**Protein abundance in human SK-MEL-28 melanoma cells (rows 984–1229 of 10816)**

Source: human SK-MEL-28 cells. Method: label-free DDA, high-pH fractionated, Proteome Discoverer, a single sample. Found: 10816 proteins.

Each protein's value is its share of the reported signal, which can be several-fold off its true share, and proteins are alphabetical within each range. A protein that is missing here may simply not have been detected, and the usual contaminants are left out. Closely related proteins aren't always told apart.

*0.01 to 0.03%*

| Gene | Protein name |
| --- | --- |
| ABCD1 | ATP-binding cassette sub-family D member 1 |
| ABHD10 | Palmitoyl-protein thioesterase ABHD10, mitochondrial |
| ACAA1 | 3-ketoacyl-CoA thiolase, peroxisomal |
| ACAA2 | 3-ketoacyl-CoA thiolase, mitochondrial |
| ACAD9 | Complex I assembly factor ACAD9, mitochondrial |
| ACO1 | Cytoplasmic aconitate hydratase |
| ACTL6A | Actin-like protein 6A |
| ADNP | Activity-dependent neuroprotector homeobox protein |
| AIMP2 | Aminoacyl tRNA synthase complex-interacting multifunctional protein 2 |
| ANP32A | Acidic leucine-rich nuclear phosphoprotein 32 family member A |
| AP2B1 | AP-2 complex subunit beta |
| APOD | Apolipoprotein D |
| ARHGEF28 | Rho guanine nucleotide exchange factor 28 |
| ARL6IP5 | PRA1 family protein 3 |
| ARPC3 | Actin-related protein 2/3 complex subunit 3 |
| ARPC5 | Actin-related protein 2/3 complex subunit 5 |
| ASPH | Aspartyl/asparaginyl beta-hydroxylase |
| ATP13A1 | Endoplasmic reticulum transmembrane helix translocase |
| ATP5PD | ATP synthase peripheral stalk subunit d, mitochondrial |
| ATP6V0A1 | V-type proton ATPase 116 kDa subunit a 1 |
| BAIAP2L1 | BAR/IMD domain-containing adapter protein 2-like 1 |
| BAX | Apoptosis regulator BAX |
| BLVRB | Flavin reductase (NADPH) |
| BOLA2 | BolA-like protein 2 |
| BRIX1 | Ribosome biogenesis protein BRX1 homolog |
| BTF3 | Transcription factor BTF3 |
| BZW1 | eIF5-mimic protein 2 |
| BZW2 | eIF5-mimic protein 1 |
| CAPN1 | Calpain-1 catalytic subunit |
| CCAR1 | Cell division cycle and apoptosis regulator protein 1 |
| CCAR2 | Cell cycle and apoptosis regulator protein 2 |
| CCDC124 | Coiled-coil domain-containing protein 124 |
| CD109 | CD109 antigen |
| CD2AP | CD2-associated protein |
| CEP170 | Centrosomal protein of 170 kDa |
| CHORDC1 | Cysteine and histidine-rich domain-containing protein 1 |
| CHP1 | Calcineurin B homologous protein 1 |
| CKAP4 | Cytoskeleton-associated protein 4 |
| CLCN7 | H(+)/Cl(-) exchange transporter 7 |
| CLPX | ATP-dependent clpX-like chaperone, mitochondrial |
| CMPK1 | UMP-CMP kinase |
| CNOT1 | CCR4-NOT transcription complex subunit 1 |
| COA4 | Cytochrome c oxidase assembly factor 4 homolog, mitochondrial |
| CPSF1 | Cleavage and polyadenylation specificity factor subunit 1 |
| CROCC | Rootletin |
| CSK | Tyrosine-protein kinase CSK |
| CTNND1 | Catenin delta-1 |
| CTSC | Dipeptidyl peptidase 1 |
| CYC1 | Cytochrome c1, heme protein, mitochondrial |
| DARS2 | Aspartate--tRNA ligase, mitochondrial |
| DDX31 | ATP-dependent DNA helicase DDX31 |
| DDX54 | ATP-dependent RNA helicase DDX54 |
| DEK | Protein DEK |
| DFFA | DNA fragmentation factor subunit alpha |
| DICER1 | Endoribonuclease Dicer |
| DKC1 | H/ACA ribonucleoprotein complex subunit DKC1 |
| DNAJC13 | DnaJ homolog subfamily C member 13 |
| DNM2 | Dynamin-2 |
| DPP3 | Dipeptidyl peptidase 3 |
| DRG1 | Developmentally-regulated GTP-binding protein 1 |
| EFHD2 | EF-hand domain-containing protein D2 |
| EIF2AK2 | Interferon-induced, double-stranded RNA-activated protein kinase |
| EIF2B1 | Translation initiation factor eIF2B subunit alpha |
| EIF2S3 | Eukaryotic translation initiation factor 2 subunit 3 |
| EIF3J | Eukaryotic translation initiation factor 3 subunit J |
| EIF3M | Eukaryotic translation initiation factor 3 subunit M |
| EIF5 | Eukaryotic translation initiation factor 5 |
| ELAC2 | Zinc phosphodiesterase ELAC protein 2 |
| ELOB | Elongin-B |
| EMC1 | ER membrane protein complex subunit 1 |
| EMD | Emerin |
| ERAP1 | Endoplasmic reticulum aminopeptidase 1 |
| ERO1A | ERO1-like protein alpha |
| EXOSC10 | Exosome complex component 10 |
| FAM50A | Protein FAM50A |
| FAU | Ubiquitin-like FUBI-ribosomal protein eS30 fusion protein |
| FKBP3 | Peptidyl-prolyl cis-trans isomerase FKBP3 |
| FTSJ3 | pre-rRNA 2'-O-ribose RNA methyltransferase FTSJ3 |
| GAPDHS | Glyceraldehyde-3-phosphate dehydrogenase, testis-specific |
| GATAD2A | Transcriptional repressor p66-alpha |
| GBF1 | Golgi-specific brefeldin A-resistance guanine nucleotide exchange factor 1 |
| GEMIN5 | Gem-associated protein 5 |
| GIGYF2 | GRB10-interacting GYF protein 2 |
| GLUD1 | Glutamate dehydrogenase 1, mitochondrial |
| GMPPB | Mannose-1-phosphate guanylyltransferase catalytic subunit beta |
| GNAI2 | Guanine nucleotide-binding protein G(i) subunit alpha-2 |
| GNPDA1 | Glucosamine-6-phosphate deaminase 1 |
| GOLGA2 | Golgin subfamily A member 2 |
| GOLIM4 | Golgi integral membrane protein 4 |
| GORASP2 | Golgi reassembly-stacking protein 2 |
| GPNMB | Transmembrane glycoprotein NMB |
| GPX1 | Glutathione peroxidase 1 |
| GTF2I | General transcription factor II-I |
| GTF3C1 | General transcription factor 3C polypeptide 1 |
| HBS1L | HBS1-like protein |
| HM13 | Signal peptide peptidase |
| HMOX1 | Heme oxygenase 1 |
| HMOX2 | Heme oxygenase 2 |
| HNRNPH3 | Heterogeneous nuclear ribonucleoprotein H3 |
| IGF2BP3 | Insulin-like growth factor 2 mRNA-binding protein 3 |
| ILKAP | Integrin-linked kinase-associated serine/threonine phosphatase 2C |
| ILVBL | 2-hydroxyacyl-CoA lyase 2 |
| IMPDH1 | Inosine-5'-monophosphate dehydrogenase 1 |
| INPP5F | Phosphatidylinositide phosphatase SAC2 |
| IRF2BP1 | Interferon regulatory factor 2-binding protein 1 |
| ITGA6 | Integrin alpha-6 |
| ITGB3 | Integrin beta-3 |
| ITPA | Inosine triphosphate pyrophosphatase |
| ITPR3 | Inositol 1,4,5-trisphosphate-gated calcium channel ITPR3 |
| KCNAB2 | Voltage-gated potassium channel subunit beta-2 |
| KHDRBS3 | KH domain-containing, RNA-binding, signal transduction-associated protein 3 |
| KPNA2 | Importin subunit alpha-1 |
| LETM1 | Mitochondrial proton/calcium exchanger protein |
| LGALS3BP | Galectin-3-binding protein |
| LIG3 | DNA ligase 3 |
| LSG1 | Large subunit GTPase 1 homolog |
| LUC7L2 | Putative RNA-binding protein Luc7-like 2 |
| M6PR | Cation-dependent mannose-6-phosphate receptor |
| MAP1B | Microtubule-associated protein 1B |
| MAVS | Mitochondrial antiviral-signaling protein |
| MCCC1 | Methylcrotonoyl-CoA carboxylase subunit alpha, mitochondrial |
| MCTS1 | Malignant T-cell-amplified sequence 1 |
| MDC1 | Mediator of DNA damage checkpoint protein 1 |
| MESD | LRP chaperone MESD |
| MIA3 | Transport and Golgi organization protein 1 homolog |
| MRPL12 | Large ribosomal subunit protein bL12m |
| MRPS22 | Small ribosomal subunit protein mS22 |
| MSH2 | DNA mismatch repair protein Msh2 |
| MSH6 | DNA mismatch repair protein Msh6 |
| MT-CO2 | Cytochrome c oxidase subunit 2 |
| MTAP | S-methyl-5'-thioadenosine phosphorylase |
| MTCH2 | Mitochondrial carrier homolog 2 |
| MYDGF | Myeloid-derived growth factor |
| MYH14 | Myosin-14 |
| MYO18A | Unconventional myosin-XVIIIa |
| NAT10 | RNA cytidine acetyltransferase |
| NDUFS3 | NADH dehydrogenase [ubiquinone] iron-sulfur protein 3, mitochondrial |
| NDUFV1 | NADH dehydrogenase [ubiquinone] flavoprotein 1, mitochondrial |
| NIFK | MKI67 FHA domain-interacting nucleolar phosphoprotein |
| NIT2 | Omega-amidase NIT2 |
| NT5DC1 | 5'-nucleotidase domain-containing protein 1 |
| NUCB1 | Nucleobindin-1 |
| NUP155 | Nuclear pore complex protein Nup155 |
| OTUB1 | Ubiquitin thioesterase OTUB1 |
| PAFAH1B3 | Platelet-activating factor acetylhydrolase IB subunit alpha1 |
| PDLIM4 | PDZ and LIM domain protein 4 |
| PGM2 | Phosphopentomutase |
| PLIN2 | Perilipin-2 |
| PLOD2 | Procollagen-lysine,2-oxoglutarate 5-dioxygenase 2 |
| PNN | Pinin |
| POLDIP3 | Polymerase delta-interacting protein 3 |
| POP1 | Ribonucleases P/MRP protein subunit POP1 |
| PPP1R18 | Phostensin |
| PPP6R3 | Serine/threonine-protein phosphatase 6 regulatory subunit 3 |
| PRRC2A | Protein PRRC2A |
| PSIP1 | PC4 and SFRS1-interacting protein |
| PSMA4 | Proteasome subunit alpha type-4 |
| PSMB5 | Proteasome subunit beta type-5 |
| PSMB7 | Proteasome subunit beta type-7 |
| PSMD14 | 26S proteasome non-ATPase regulatory subunit 14 |
| PSMD8 | 26S proteasome non-ATPase regulatory subunit 8 |
| PSME2 | Proteasome activator complex subunit 2 |
| PSME3 | Proteasome activator complex subunit 3 |
| PTPN11 | Tyrosine-protein phosphatase non-receptor type 11 |
| PYCARD | Apoptosis-associated speck-like protein containing a CARD |
| QPRT | Nicotinate-nucleotide pyrophosphorylase [carboxylating] |
| RAB3GAP2 | Rab3 GTPase-activating protein non-catalytic subunit |
| RAB5C | Ras-related protein Rab-5C |
| RAC1 | Ras-related C3 botulinum toxin substrate 1 |
| RAE1 | mRNA export factor RAE1 |
| RBM28 | RNA-binding protein 28 |
| RCN2 | Reticulocalbin-2 |
| RDX | Radixin |
| RETSAT | All-trans-retinol 13,14-reductase |
| RFK | Riboflavin kinase |
| RNF40 | E3 ubiquitin-protein ligase BRE1B |
| RPA2 | Replication protein A 32 kDa subunit |
| RPL37A | Large ribosomal subunit protein eL43 |
| RPS27 | Small ribosomal subunit protein eS27 |
| RRAGA | Ras-related GTP-binding protein A |
| RRP12 | RRP12-like protein |
| RRP1B | Ribosomal RNA processing protein 1 homolog B |
| SAFB | Scaffold attachment factor B1 |
| SAMM50 | Sorting and assembly machinery component 50 homolog |
| SARNP | SAP domain-containing ribonucleoprotein |
| SARS2 | Serine--tRNA ligase, mitochondrial |
| SART1 | U4/U6.U5 tri-snRNP-associated protein 1 |
| SART3 | Spliceosome associated factor 3, U4/U6 recycling protein |
| SDCBP | Syntenin-1 |
| SDHB | Succinate dehydrogenase [ubiquinone] iron-sulfur subunit, mitochondrial |
| SEC23A | Protein transport protein Sec23A |
| SEC24C | Protein transport protein Sec24C |
| SEC62 | Translocation protein SEC62 |
| SEMA4D | Semaphorin-4D |
| SERPINB1 | Leukocyte elastase inhibitor |
| SF1 | Splicing factor 1 |
| SF3A2 | Splicing factor 3A subunit 2 |
| SGTA | Small glutamine-rich tetratricopeptide repeat-containing protein alpha |
| SH3BGRL3 | SH3 domain-binding glutamic acid-rich-like protein 3 |
| SKIC2 | Superkiller complex protein 2 |
| SLC25A13 | Electrogenic aspartate/glutamate antiporter SLC25A13, mitochondrial |
| SLC38A10 | Solute carrier family 38 member 10 |
| SLK | STE20-like serine/threonine-protein kinase |
| SMAP | Small acidic protein |
| SMCHD1 | Structural maintenance of chromosomes flexible hinge domain-containing protein 1 |
| SMS | Spermine synthase |
| SNRPB | Small nuclear ribonucleoprotein-associated proteins B and B' |
| SNU13 | NHP2-like protein 1 |
| SNX5 | Sorting nexin-5 |
| SNX9 | Sorting nexin-9 |
| SON | Protein SON |
| SORD | Sorbitol dehydrogenase |
| SPATS2L | SPATS2-like protein |
| SQOR | Sulfide:quinone oxidoreductase, mitochondrial |
| SRP54 | Signal recognition particle subunit SRP54 |
| SRP72 | Signal recognition particle subunit SRP72 |
| SRSF6 | Serine/arginine-rich splicing factor 6 |
| STIM1 | Stromal interaction molecule 1 |
| SUB1 | Activated RNA polymerase II transcriptional coactivator p15 |
| SUPT16H | FACT complex subunit SPT16 |
| TBCD | Tubulin-specific chaperone D |
| TBL3 | Transducin beta-like protein 3 |
| TCERG1 | Transcription elongation regulator 1 |
| TDRD7 | Tudor domain-containing protein 7 |
| TFG | Protein TFG |
| TM9SF2 | Transmembrane 9 superfamily member 2 |
| TMED9 | Transmembrane emp24 domain-containing protein 9 |
| TMEM214 | Transmembrane protein 214 |
| TOMM40 | Mitochondrial import receptor subunit TOM40 homolog |
| TPP1 | Tripeptidyl-peptidase 1 |
| TRIP10 | Cdc42-interacting protein 4 |
| TRIP12 | E3 ubiquitin-protein ligase TRIP12 |
| TWF2 | Twinfilin-2 |
| U2AF1 | Splicing factor U2AF 35 kDa subunit |
| U2SURP | U2 snRNP-associated SURP motif-containing protein |
| UACA | Uveal autoantigen with coiled-coil domains and ankyrin repeats |
| UBA3 | NEDD8-activating enzyme E1 catalytic subunit |
| UQCRB | Cytochrome b-c1 complex subunit 7 |
| USP9X | Ubiquitin carboxyl-terminal hydrolase 9X |
| WBP11 | WW domain-binding protein 11 |
| WDFY1 | WD repeat and FYVE domain-containing protein 1 |
| WDR12 | Ribosome biogenesis protein WDR12 |
| XRCC1 | DNA repair protein XRCC1 |
| YWHAG | 14-3-3 protein gamma |
| ZFR | Zinc finger RNA-binding protein |
| ZNF622 | Cytoplasmic 60S subunit biogenesis factor ZNF622 |